Title: Sorting nexin family member 27 (SNX27), Gallus gallus

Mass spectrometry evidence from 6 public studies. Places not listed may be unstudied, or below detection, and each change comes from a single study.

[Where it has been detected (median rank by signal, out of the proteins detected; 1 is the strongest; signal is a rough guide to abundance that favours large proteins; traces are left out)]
• brain | #1400 of 6300 (1 study)
• DT40 cells | #1800 of 5100 (2 studies, 1700 to 1800)
• bursa of Fabricius (Gallus gallus with Reticuloendotheliosis virus) | #1900 of 5600 (1 study)
• liver | #2700 of 5300 (1 study)
• midbrain | #3100 of 5800 (1 study)